**Mus musculus Ndc80 (Kinetochore protein NDC80 homolog)**

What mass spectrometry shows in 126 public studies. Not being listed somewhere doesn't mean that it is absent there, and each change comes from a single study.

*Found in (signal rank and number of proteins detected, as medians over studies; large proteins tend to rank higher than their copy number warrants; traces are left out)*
• CGR8 cells	rank 820 of 6000 (1 study)
• NSC-34 cells	rank 1300 of 6300 (1 study)
• B16-F10 cells	rank 1400 of 7400 (1 study)
• lymph node T cells	rank 1500 of 7000 (1 study)
• B cells	rank 1600 of 7500 (1 study)
• Th17 cells	rank 1500 of 6000 (1 study)
• blood progenitor cells	rank 2000 of 8300 (1 study)
• MH22a cells	rank 1800 of 6300 (1 study)
• calvaria	rank 1700 of 4600 (1 study)
• ML-1 cells	rank 2200 of 7000 (1 study)
• anterior presomitic mesoderm	rank 2300 of 7500 (1 study)
• posterior presomitic mesoderm	rank 2300 of 7400 (1 study)
• spermatogonia	rank 2100 of 5900 (2 studies, 1900 to 2300)
• somites	rank 2400 of 7500 (1 study)
• E0771 cells	rank 2100 of 6000 (1 study)
• late 1-cell embryo	rank 2100 of 5200 (2 studies, 1900 to 2200)
• lung adenocarcinoma cells	rank 2200 of 5500 (1 study)
• MII oocytes	rank 2200 of 5200 (2 studies, 2000 to 2300)
• Th2 cells	rank 2600 of 7200 (2 studies, 1800 to 3300)
• N9 microglia	rank 2500 of 6300 (1 study)
• 1-cell embryo	rank 1500 of 2500 (1 study)
• late 2-cell embryo	rank 2200 of 5200 (2 studies, 2000 to 2500)
• head	rank 2400 of 5800 (1 study)
• NIH-3T3 cells	rank 2600 of 6800 (2 studies, 2300 to 3000)
• pancreatic cancer organoids	rank 2300 of 5100 (1 study)
• Neuro-2a cells	rank 2800 of 7200 (2 studies, 1600 to 3900)
• morula	rank 2200 of 4300 (2 studies, 1900 to 2400)
• CD4+ T cells	rank 2800 of 7100 (4 studies, 370 to 3400)
• bone marrow-derived macrophages	rank 2800 of 7100 (2 studies, 2400 to 3300)
• embryonic stem cells	rank 2400 of 5000 (21 studies, middle half 1900 to 2700)
• pluripotent stem cells	rank 2800 of 7000 (1 study)
• oocytes	rank 2300 of 4700 (2 studies, 1100 to 3600)
• activated splenocytes	rank 2400 of 5000 (1 study)
• CLU177 cells	rank 2200 of 4100 (1 study)
• Hepa 1-6 cells	rank 3100 of 7800 (1 study)
• Ba/F3 cells	rank 2600 of 5700 (1 study)
• embryo	rank 2600 of 5400 (2 studies, 2400 to 2800)
• pre-B cells	rank 2000 of 3100 (1 study)
• round spermatids	rank 3000 of 7000 (1 study)
• MutuDC cells	rank 2900 of 6400 (1 study)
• C2C12 myotubes	rank 2200 of 3600 (1 study)
• MIN6 cells	rank 3400 of 8300 (1 study)
• T cells	rank 3000 of 6800 (2 studies, 2400 to 3600)
• femur	rank 2900 of 6200 (1 study)
• forearm bone	rank 3000 of 6400 (1 study)
• spermatocytes	rank 3200 of 7000 (1 study)
• mini-oocytes	rank 3000 of 6000 (1 study)
• cortical astrocytes	rank 3100 of 6500 (1 study)
• kidney medullary cells	rank 2500 of 4200 (1 study)
• gastruloids	rank 2900 of 5000 (1 study)
• AML cells	rank 3000 of 5600 (1 study)
• testis	rank 3900 of 9500 (2 studies, 3900 to 4000)
• pelvis	rank 3200 of 6100 (1 study)
• induced regulatory T cells	rank 2500 of 3800 (1 study)
• CD8+ T cells	rank 3600 of 6900 (7 studies, 1600 to 4000)
• embryonic fibroblasts	rank 3700 of 6800 (12 studies, middle half 2700 to 4100)
• retinal progenitor cells	rank 3100 of 4700 (1 study)
• J774A.1 cells	rank 3500 of 5900 (1 study)
• tenocytes	rank 3800 of 6200 (1 study)
• immortalized bone marrow-derived macrophages	rank 3400 of 4900 (1 study)
• cytotoxic T cells	rank 4000 of 6700 (4 studies, 2600 to 4400)
• LLC cells	rank 3700 of 5500 (1 study)
• small cell lung cancer cells	rank 3800 of 5700 (1 study)
• BMA3.1A7 cells	rank 3800 of 5500 (1 study)
• colon epithelial cells	rank 4600 of 7700 (1 study)
• embryo head	rank 4600 of 7400 (1 study)
• C2C12 cells	rank 4500 of 7200 (1 study)
• muscle stem cells	rank 4500 of 6900 (1 study)
• thymus	rank 5000 of 8000 (1 study)
• mast cells	rank 4500 of 6600 (1 study)
• hepatoma cells	rank 5300 of 8600 (1 study)
• IMG microglial cells	rank 5500 of 8100 (1 study)
• fibroblasts	rank 5400 of 7900 (1 study)

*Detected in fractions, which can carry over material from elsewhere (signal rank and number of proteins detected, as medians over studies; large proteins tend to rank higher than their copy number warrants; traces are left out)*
• embryonic stem cells, mitotic chromosomes	rank 510 of 3100 (1 study)
• RAW264.7 cells, phagosomes	rank 580 of 2800 (1 study)
• embryonic stem cells, nucleus	rank 2000 of 6700 (1 study)

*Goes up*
• LPS and IL-4 (24 h) vs naive — CD19+ B cells sorted from lymph nodes of adult C57BL/6 mice — quantified only in LPS + IL-4 (n=3)
• anti-CD40 + IL-4 (40 h) vs naive — B cells purified from lymph nodes of adult C57BL/6 mice — quantified only in CD40 + IL-4 (n=3)
• anti-IgM (40 h) vs naive — B cells purified from lymph nodes of adult C57BL/6 mice — quantified only in IgM (n=3)
• anti-IgM + anti-CD40 (40 h) vs naive — B cells purified from lymph nodes of adult C57BL/6 mice — quantified only in IgM + CD40 (n=3)
• anti-IgM + anti-CD40 + IL-4 (40 h) vs naive — B cells purified from lymph nodes of adult C57BL/6 mice — quantified only in IgM + CD40 + IL-4 (n=3)
• anti-IgM + IL-4 (40 h) vs naive — B cells purified from lymph nodes of adult C57BL/6 mice — quantified only in IgM + IL-4 (n=3)
• mTOR inhibitor (5 days) vs normal E4.5 — single pre-implantation mouse embryos — 2× (n=4)
• Acly shRNA knockdown vs control — mouse C3H10T1/2 cells — 1.6× (n=3)
• late G1 (high phospho-Rb) vs G0/early G1 (low phospho-Rb) — activated OT-1 CD8 T cells expanded in culture from mouse lymph nodes, fixed and sorted by cell cycle phase — 2.2× (n=3)
• S phase vs late G1 phase — activated OT-1 CD8 T cells expanded in culture from mouse lymph nodes, fixed and sorted by cell cycle phase — 2.2× (n=3)
• G2 and M phase vs late G1 phase — activated OT-1 CD8 T cells expanded in culture from mouse lymph nodes, fixed and sorted by cell cycle phase — 2.7× (n=3)
• 4.5 h anti-CD3 restimulation vs IL-2 only, wild type — in vitro activated cytotoxic T lymphocytes from mouse, maintained in IL-2 — 7.9× (n=4)
• 6-AN/Cys@ZIF-8 (24 h) vs untreated — mouse Hepa1-6 hepatoma cells — 1.6× (n=4)
• Kras G12D induction (doxycycline 24 h) vs uninduced — mouse iKras pancreatic ductal adenocarcinoma cells — 2.6× (n=2)
• wild-type Citrobacter rodentium infection vs uninfected — intestinal epithelial cells isolated from the colon of mice — 2.1× (n=2)
• ethanol vs untreated, in wild-type cells — mouse kidney medullary (KM) cells — 1.8× (n=3)
• low arginine vs normal arginine medium, both with DMSO — mouse MBEC4 brain microvascular endothelial cells — 1.5× (n=3)
• 4F mini-oocytes (day 21) vs in vivo fully grown oocytes — oocyte-like cells (mini-oocytes) induced in culture from mouse embryonic stem cells vs fully grown oocytes collected from ovaries of mice — 1.6× (n=3)
• G2 and M phase vs G1 phase — mouse NIH3T3 fibroblasts, fixed and sorted by cell cycle phase — 2.6× (n=4)
• Psmb7 knockout vs ROSA control knockout, both stimulated with LPS — RAW264.7-Dox-Cas9 mouse macrophage cells with Cas9 induced by doxycycline — 2.2× (n=3)

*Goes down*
• Eif4a1 knockout vs wild type — splenic B cells from Cd23-cre mice activated for 24 h on CD40L-expressing feeder cells with IL-4 — 7× (n=3)
• rapamycin vs no rapamycin, both with anti-IgM + anti-CD40 + IL-4 — primary B cells from mouse lymph nodes, activated in culture — 3.4× (n=3)
• TLR9 ligand added vs none, in wild-type B cells stimulated with anti-IgM and anti-CD40 — splenic CD23+ B cells from mice, purified and stimulated in vitro — 1.7× (n=4)
• TLR9 ligand added vs none, in Rock1 knockout B cells stimulated with anti-IgM and anti-CD40 — splenic CD23+ B cells from mice, purified and stimulated in vitro — 2.1× (n=4)
• midostaurin (100 nM, 24 h) vs untreated — subcellular fractions of mouse Ba/F3 cells expressing FLT3-ITD in the juxtamembrane domain — 2.4× (n=3)
• 24 h starvation vs untreated — cultured Kras-driven mouse cancer cells (PMXS vector control line) — 1.3× (n=3)
• CD3/CD28 activation for 48 h vs non-stimulated, empty vector — primary CD4+ T cells from mice transduced with an empty vector — 1.6× (n=4)
• Usp30 knockout vs wild type, both restimulated with anti-CD3 for 4.5 h plus cycloheximide — in vitro activated cytotoxic T lymphocytes from mouse, maintained in IL-2 — 5.3× (n=4)
• CYLD-deficient vs wild-type, day 3 of reprogramming — mouse embryonic fibroblasts and early iPSC colonies during reprogramming with Yamanaka factors — 1.5× (n=3)
• Elp3 knockout vs control, both DMSO — mouse EPP2 pancreatic cancer cells with doxycycline-induced Cas9 — 1.6× (n=5)
• Ctu1 knockout vs control, both with 50 nM rapamycin — mouse EPP2 pancreatic cancer cells with doxycycline-induced Cas9 — 2× (n=5)
• Elp3 knockout vs control, both with 50 nM rapamycin — mouse EPP2 pancreatic cancer cells with doxycycline-induced Cas9 — 2.2× (n=5)
• 50 nM rapamycin (40 h) vs DMSO in Ctu1 knockout cells — mouse EPP2 pancreatic cancer cells with doxycycline-induced Cas9 — 1.8× (n=5)
• 50 nM rapamycin (40 h) vs DMSO in Elp3 knockout cells — mouse EPP2 pancreatic cancer cells with doxycycline-induced Cas9 — 1.6× (n=5)
• 96 h vs 0 h — mouse embryonic stem cell-derived gastruloids — 1.5× (n=3)
• IL-4 vs untreated — cultured primary mouse mast cells — 2.3× (n=4)
• IgE and IL-4 vs untreated — cultured primary mouse mast cells — 1.6× (n=4)
• IgE and IL-33 vs untreated — cultured primary mouse mast cells — 1.7× (n=4)
• IL-4 and IL-33 vs untreated — cultured primary mouse mast cells — 2.8× (n=4)
• IgE, IL-4 and IL-33 vs untreated — cultured primary mouse mast cells — 4.7× (n=4)
• CpG vs mock — MutuDC dendritic cell line from mouse — 1.9× (n=3)
• day 3 vs day 1 after plating, Erk1 R84S — NIH3T3 mouse fibroblast stable clones expressing human Erk1 — 2.6× (n=3)
• IFN-γ activation vs resting — phagosomes isolated from RAW264.7 mouse macrophages — 2.6× (n=3)
• LPS vs untreated, in ROSA control knockout cells — RAW264.7-Dox-Cas9 mouse macrophage cells with Cas9 induced by doxycycline — 4.2× (n=3)
• round spermatids vs late diplotene spermatocytes — sorted male germ cells from mouse testis — 3.2× (n=3)
• 4 weeks vs 1 week of age — spleen of C57BL/6J mice — 1.9× (n=10)
• fluvastatin pre-treatment vs none, both LPS + IL-4 in cholesterol-free medium — splenic B cells from adult C57BL/6J mice — 2.1× (n=4)
• IL-1β and IL-23 (psoriatic) vs IL-7 alone (homeostatic) — in vitro-expanded IL-17-producing γδ T cells from mouse lymph nodes — 1.5× (n=12)

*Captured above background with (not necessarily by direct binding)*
• FLAG-Eif4a2 PTC pull-down vs empty FLAG vector — anti-FLAG pull-downs from Eif4a2-knockout mouse embryonic stem cells — quantified only in Eif4a2 PTC (n=3)

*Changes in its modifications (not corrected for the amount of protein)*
• S5 phosphorylation (Q9D0F1): 4OHT induction of cRAF-ErT2 (2 h) vs non-induced, both with DMSO — Erk1-knockout, Erk2-null mouse embryonic stem cells expressing analogue-sensitive Erk2 Q103A and inducible cRAF-ErT2 — 2.7× higher (n=3)
• S5 phosphorylation (Q9D0F1): 1-NM-PP1 vs DMSO pretreatment, both with 4OHT induction — Erk1-knockout, Erk2-null mouse embryonic stem cells expressing analogue-sensitive Erk2 Q103A and inducible cRAF-ErT2 — 3.3× lower (n=3)
• S69 phosphorylation (Q9D0F1): Ybx1 shRNA knockdown vs non-targeting shRNA — mouse Ba/F3 pro-B cells expressing JAK2 V617F — 1.7× higher (n=4)